## asnC (Asparagine--tRNA ligase), Clostridioides difficile

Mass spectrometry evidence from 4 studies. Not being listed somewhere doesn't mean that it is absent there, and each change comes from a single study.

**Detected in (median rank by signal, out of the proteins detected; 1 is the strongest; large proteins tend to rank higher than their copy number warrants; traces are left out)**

* spores [#160 of 1100 (1 study)]
* cultured cells [#190 of 1600 (3 studies, 150 to 320)]
* cultured cells (Clostridioides difficile with Agathobacter rectalis) [#240 of 1700 (1 study)]